vti1b, Vesicle transport through interaction with t-SNAREs 1B, Danio rerio

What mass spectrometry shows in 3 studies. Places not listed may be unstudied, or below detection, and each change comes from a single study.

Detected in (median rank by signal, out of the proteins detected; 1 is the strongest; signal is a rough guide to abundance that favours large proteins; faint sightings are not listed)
- gastrointestinal tract	no. 770 of 1700 (1 study)
- larval trunk	no. 3300 of 6800 (1 study)
- PAC2 cells	no. 4200 of 6400 (1 study)